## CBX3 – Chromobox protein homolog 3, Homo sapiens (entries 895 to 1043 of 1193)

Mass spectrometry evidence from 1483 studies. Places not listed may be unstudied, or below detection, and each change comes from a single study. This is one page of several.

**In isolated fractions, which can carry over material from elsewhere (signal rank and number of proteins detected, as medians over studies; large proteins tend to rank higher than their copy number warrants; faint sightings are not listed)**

  K562 cells, SMA-resistant membranes | rank 210 of 710 (1 study)
  MIA PaCa-2 cells, membranes | rank 390 of 2300 (1 study)
  H69AR cells, membranes | rank 240 of 830 (1 study)
  glioblastoma cells, culture medium | rank 400 of 2300 (2 studies, 320 to 470)
  lung cancer cell lines, culture medium | rank 540 of 4100 (1 study)
  fetal cortex cerebroids, cellular CHAPS-soluble fraction | rank 440 of 2700 (1 study)
  JEG-3 cells, extracellular vesicles | rank 350 of 1600 (1 study)
  U937 cells, culture medium | rank 400 of 2100 (1 study)
  MCF-7 cells, extracellular vesicles | rank 400 of 2100 (1 study)
  HEK293 cells, nucleoplasm | rank 530 of 3700 (2 studies, 320 to 740)
  iPSC-derived motor neurons, synaptosomes | rank 510 of 3300 (1 study)
  HCT116 cells, culture medium | rank 430 of 2400 (2 studies, 340 to 530)
  pancreatic cancer cell lines, cell surface | rank 550 of 3600 (1 study)
  MDA-MB-231 cells, sheddome supernatant | rank 420 of 2100 (1 study)
  pancreatic cancer cells, culture medium | rank 340 of 1300 (1 study)
  iPSC-derived astrocytes, culture medium | rank 540 of 3100 (1 study)
  Caco-2 cells, culture medium | rank 430 of 2000 (1 study)
  Man-13 embryonic stem cells, culture medium | rank 470 of 2300 (1 study)
  pancreatic cancer cell lines, nucleus | rank 520 of 2800 (1 study)
  JEG-3 cells, extracellular vesicles (Homo sapiens with Zika virus) | rank 390 of 1600 (1 study)
  HaCaT cells, culture medium | rank 350 of 1300 (1 study)
  colorectal cancer organoids, culture medium | rank 600 of 3700 (1 study)
  RKO cells, culture medium | rank 460 of 2200 (1 study)
  HEK293 cells, exported nanoparticle-condensate complexes | rank 500 of 2500 (1 study)
  RPE-1 cells, cell-derived extracellular matrix | rank 350 of 1200 (1 study)
  HAP1 cells, nucleus | rank 500 of 2400 (1 study)
  HS-5 cells, culture medium | rank 450 of 1900 (1 study)
  LoVo cells, culture medium | rank 470 of 2100 (1 study)
  WI-26 fibroblasts, culture medium | rank 460 of 2000 (1 study)
  engineered vascular tissue, soluble extract | rank 930 of 8100 (1 study)
  HEK293F cells, cytosol | rank 560 of 2900 (1 study)
  HEK293 cells, culture medium | rank 530 of 2500 (1 study)
  HCT116 cells, membranes | rank 520 of 2400 (1 study)
  U2OS cells, mitochondria-enriched membranes | rank 670 of 3900 (1 study)
  Jurkat cells, SMA-resistant membranes | rank 420 of 1500 (1 study)
  RPMI 8226 cells, cell surface | rank 560 of 2600 (2 studies, 420 to 690)
  ASC52telo cells, extracellular vesicles | rank 670 of 3700 (1 study)
  kidney organoids, cellular fraction | rank 710 of 4100 (1 study)
  brain microvascular endothelial cells, extracellular vesicles | rank 620 of 2900 (1 study)
  fibroblasts, culture medium | rank 500 of 1700 (1 study)
  Huh7 cells, cytoplasm | rank 930 of 5700 (1 study)
  C-33 A cells, cytoplasm | rank 590 of 2300 (1 study)
  SH-SY5Y cells, extracellular neuromelanin-like granules | rank 530 of 1900 (1 study)
  retina, lysis buffer extract | rank 820 of 4400 (1 study)
  HT-29 cells, culture medium | rank 590 of 2200 (1 study)
  COLO 205 cells, culture medium | rank 610 of 2200 (1 study)
  AC16 cells, extracellular vesicles | rank 580 of 2000 (1 study)
  glioblastoma cells, mitochondria-associated membranes | rank 1100 of 7500 (1 study)
  AMO-1 cells, cell surface | rank 770 of 3400 (1 study)
  apoptotic bodies, extracellular vesicles | rank 620 of 2200 (1 study)
  RPE1 cells, chromatin | rank 910 of 4600 (1 study)
  cancer-associated fibroblasts, culture medium | rank 870 of 4100 (1 study)
  rhabdomyosarcoma cells, membranes | rank 920 of 4500 (1 study)
  Huh7 cells, nucleus | rank 900 of 4200 (1 study)
  MDA-MB-468 cells, culture medium | rank 680 of 2400 (1 study)
  neuroblastoma xenograft, plasma membrane | rank 910 of 4300 (1 study)
  fibroblasts, nucleus | rank 1100 of 6600 (1 study)
  16HBE14o- cells, microvesicles (Homo sapiens with Mycobacteroides abscessus) | rank 940 of 4500 (1 study)
  Jurkat cells, extracellular vesicles | rank 950 of 4600 (1 study)
  fetal cortex cerebroids, soluble ECM fraction | rank 760 of 2800 (1 study)
  virions (Zaire ebolavirus with Homo sapiens) | rank 830 of 3300 (1 study)
  NGP cells, plasma membrane | rank 1100 of 5500 (1 study)
  HNSCC cell lines, culture medium | rank 800 of 3000 (1 study)
  MM.1S cells, cell surface | rank 810 of 2900 (1 study)
  HEK293F cells, cytoplasm | rank 1200 of 5700 (1 study)
  RS4;11 cells, cell surface | rank 790 of 2600 (1 study)
  engineered vascular tissue, ECM-enriched extract (guanidine) | rank 1400 of 7800 (1 study)
  IMR-5 cells, plasma membrane | rank 1100 of 4500 (1 study)
  NLF cells, plasma membrane | rank 1000 of 4300 (1 study)
  foreskin fibroblasts, nucleus | rank 1100 of 4500 (1 study)
  HUVEC, culture medium | rank 890 of 3100 (1 study)
  fibroblasts, nucleus (Homo sapiens with Murine respirovirus) | rank 1300 of 6600 (1 study)
  HEK293 cells, soluble fraction | rank 1100 of 4300 (1 study)
  H1299 cells, nuclear inclusions | rank 980 of 3300 (1 study)
  NBL-S cells, plasma membrane | rank 1200 of 4800 (1 study)
  K562 cells, NP-40-soluble fraction | rank 1400 of 5400 (1 study)
  HBEC34-KT cells, culture medium | rank 1400 of 5000 (1 study)
  IMR-90 cells, insoluble fraction | rank 1700 of 7300 (1 study)
  NB-EBC1 cells, plasma membrane | rank 1400 of 5000 (1 study)
  fibroblasts, cytosol (Homo sapiens with Murine respirovirus) | rank 1500 of 5900 (1 study)
  iPSC-derived cardiac fibroblast matrix, decellularized extracellular matrix | rank 1500 of 5700 (1 study)
  fibroblasts, cytosol | rank 1600 of 6100 (1 study)

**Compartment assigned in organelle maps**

  nucleus | NCI-H1568 cells, NCI-H1975 cells, NCI-H2009 cells, NCI-H727 cells, U2OS cells, HEK293 cells, THP-1 cells, HCT116 cells
  cytosol (UniProt gives nucleus) | U2OS cells, SGBS adipocytes, HaCaT cells, CFBE41o- cells

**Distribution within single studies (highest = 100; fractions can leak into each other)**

  haematopoietic and lymphoid cancer cell lines 100, stomach cancer cell lines 61, prostate cancer cell lines 60, esophagus cancer cell lines 60, down to pleura cancer cell lines 25
  ABC-1 cells 100, RERF-LC-KJ cells 73, PC-3 cells 22
  MCF7 cells 100, HCC70 cells 80, HCC1187 cells 73, SK-BR-3 cells 72, down to BT-549 cells 54
  MCF7 cells 100, CAL-51 cells 59, SUM149PT cells 57, HCC1143 cells 51, down to HCC1419 cells 35
  Kupffer cells 100, liver sinusoidal endothelial cells 61, hepatic stellate cells 19, hepatocytes 19
  induced pluripotent stem cells 100, embryoid bodies 97, foreskin fibroblasts 49
  embryoid bodies 100, embryonic stem cells 85, foreskin fibroblasts 45
  A-498 cells 100, Caki-2 cells 63, Caki-1 cells 58, ACHN cells 54, down to ECRF24 cells 41
  KOPN-8 cells cell surface 100, REH cells cell surface 82, RS4;11 cells cell surface 73, BV-173 cells cell surface 64, down to TOM-1 cells cell surface 31
  OCI-AML2 cells 100, SET-2 cells 93, PL-21 cells 92, HEL92.1.7 cells 81, down to MM6 cells 44
  KYSE-270 cells 100, SU.86.86 cells 84, COR-L24 cells 41, TT cells 30
  2102Ep cells 100, embryonic stem cells 86, foreskin fibroblasts 28
  induced pluripotent stem cells 100, HUVEC 30, iPSC-derived endothelial cells 25
  HCT116 cells 100, HEK293T cells 74, U2OS cells 69, RPE1 cells 51
  Hep3B cells 100, PH5CH hepatocytes 96, HuH-1 cells 65, HuH-6 cells 63, down to PLC/PRF/5 cells 34
  colorectal cancer cell lines culture medium 100, pancreatic cancer cell lines culture medium 71, lung cancer cell lines culture medium 64, cancer-associated fibroblasts culture medium 39
  HPAC cells 100, MIA PaCa-2 cells 91, AsPC-1 cells 70, Panc 10.05 cells 67, down to SW1990 cells 30
  Hep3B cells 100, PH5CH cells 95, PH5CH-LTm cells 84, PH5CM-LTb1 cells 73, down to PLC/PRF/5 cells 34
  NCI-H1975 cells culture medium 100, NCI-H23 cells culture medium 38, NCI-H1437 cells culture medium 35
  IGROV1 cells 100, A2780 cells 74, NIH:OVCAR-3 cells 64, ES-2 cells 62, down to SK-OV-3 cells 39
  fractions of neural stem cells: nucleus 100, whole 27, cytosol 12
  fractions of HEK293T cells: microsomes 100, whole 96, REEP5-positive ER membrane vesicles 40
  fractions of MDA-MB-231 cells: large extracellular vesicles 100, small extracellular vesicles 36, blebbisomes 21, motile vesicles 12

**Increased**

  human A375 melanoma cells; riboflavin-deficient vs 1 µM riboflavin medium, 96 h: 1.5× (n=5)
  primary human brain astrocytes cultured from healthy cortical tissue; SARS-CoV-2 infection vs mock: 1.5× (n=3)
  primary human brain astrocytes cultured from healthy cortical tissue; HIV-1 and SARS-CoV-2 co-infection vs mock: 1.8× (n=3)
  surgically resected breast tissue from patients with triple-negative breast cancer; triple-negative breast tumor vs matched adjacent non-tumor tissue: 1.7× (n=9)
  human BT-549 breast cancer cells vs human MCF-10A breast epithelial cells; BT-549 triple-negative breast cancer cells vs non-tumorigenic MCF-10A cells: 1.7× (n=9)
  brain microvessels isolated from post-mortem human cortex; development group (neonates and infants) vs children and adults: 2.4× (n=10)
  colon tissue of patients with metastatic colorectal cancer; primary colorectal carcinoma vs normal adjacent mucosa: 2.3× (n=4)
  colorectal adenocarcinoma tissue of colorectal cancer patients vs colonic mucosa of colorectal cancer patients; colorectal adenocarcinoma vs matched benign colonic mucosa: 1.6× (n=15)
  esophageal biopsies from humans; Barrett's esophagus vs normal esophagus: 2× (n=5)
  laser-microdissected epithelial cells from human fallopian tube lesions and high-grade serous carcinoma; STIL vs FOXJ1-negative epithelium: 1.5× (n=8)
  mitochondria isolated from human HEK293 cells; GTPBP8 knockout vs wild type: 1.7× (n=3)
  human HEK293T cells; chronic heat stress 39 °C for 4 days vs 37 °C, wild type: 4.9× (n=3)
  human HEK293T cells; chronic heat stress 39 °C for 4 days vs 37 °C, Hsp90α knockout: 6.3× (n=3)
  human induced pluripotent stem cells 201B7 vs human dermal fibroblasts HDF1388 in culture; iPSC 201B7 vs parental dermal fibroblasts: 1.9× (n=3)
  small extracellular vesicles from the supernatant of human iPSC-derived astrocytes; JC polyomavirus infection (day 14) vs mock infection: 2.1× (n=4)
  small extracellular vesicles from the supernatant of human iPSC-derived astrocytes; JC polyomavirus infection (day 21) vs mock infection: 2.6× (n=4)
  small extracellular vesicles from the supernatant of human iPSC-derived astrocytes; JC polyomavirus infection (day 28) vs mock infection: 3.7× (n=4)
  liver tissue from patients with hepatocellular carcinoma; hepatocellular carcinoma tumor vs adjacent non-tumor tissue: 1.7× (n=124)
  liver tissue of patients with metastatic colorectal cancer vs colon tissue of patients with metastatic colorectal cancer; liver metastasis vs normal adjacent colon mucosa: 2.5× (n=4)
  RIPA-soluble protein fraction of human liver tissue; severe alcohol-related hepatitis vs healthy liver: 1.8× (n=11)
  human MCF-7 breast cancer cells FACS-sorted from 3D spheroids; co-culture with neural progenitor cells vs spheroids alone: 1.7× (n=4)
  human MDA-MB-231 breast cancer cells vs human MCF-10A breast epithelial cells; MDA-MB-231 triple-negative breast cancer cells vs non-tumorigenic MCF-10A cells: 1.8× (n=9)
  extracellular vesicles secreted by human MOLM-14 acute myeloid leukemia cells; 100 nM crenolanib vs DMSO control: 1.5× (n=3)
  extracellular vesicles secreted by human MOLM-14 acute myeloid leukemia cells; 10 nM crenolanib plus 50 nM HPI-1 vs DMSO control: 1.3× (n=3)
  formalin-fixed paraffin-embedded pancreas tissue from people; acinar cell carcinoma vs normal: 2.8× (n=9)
  formalin-fixed paraffin-embedded pancreas tissue from people; pancreatoblastoma vs normal: 3.5× (n=9)
  formalin-fixed paraffin-embedded pancreas tissue from people; pancreatic ductal adenocarcinoma vs normal: 1.8× (n=9)
  human PC-3 prostate cancer cells; long-term zinc treatment vs untreated: 1.7× (n=3)
  human induced pluripotent stem cell-derived retinal pigment epithelium monolayers; 48 h after enzymatic dissociation vs undissociated monolayer: 1.4× (n=3)
  sonicate fluid from arthroplasty components removed at revision surgery from people; periprosthetic joint infection vs non-infectious arthroplasty failure: 1.6× (n=24)
  human U251 glioblastoma cells; 10 µM L41 (72 h) vs untreated: 1.6× (n=3)
  human U-2 OS osteosarcoma cells; CPSF6 knockdown vs non-silencing control, both at 32 °C: 1.5× (n=4)
  human U-2 OS osteosarcoma cells; 32 °C vs 37 °C in CPSF6 knockdown cells: 1.5× (n=4)
  uterine fibroid tissue from women undergoing surgery vs uterine myometrium tissue from women undergoing surgery for uterine fibroids; fibroid vs myometrium: 1.3× (n=39)

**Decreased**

  human 1BR3-hTERT immortalized fibroblasts; 6 Gy irradiation (48 h) vs untreated, in PBRM1 knockout cells: 1.6× (n=2)
  human A549 lung carcinoma cells (lysate); actinomycin D + nutlin-3a vs untreated: 1.5× (n=3)
  human A549 lung adenocarcinoma cells; bleomycin (60 ug/mL, 72 h) vs DMSO control: 2× (n=5)
  human acute myeloid leukaemia cells; TGS1 knockdown vs control shRNA: 1.5× (n=3)
  human ASC/TERT1 adipose-derived mesenchymal stem cells carrying an empty vector; osteogenic induction for 14 days vs growth medium (day 0), mock control cells: 1.6× (n=3)
  primary B cells isolated from human peripheral blood and cultured; EBV infection (14 days) vs uninfected: 1.3× (n=3)
  primary B cells isolated from human peripheral blood and cultured; EBV infection (28 days) vs uninfected: 1.4× (n=3)
  human cerebral organoids derived from stem cells; day 70 vs day 0 of differentiation: 1.8× (n=4)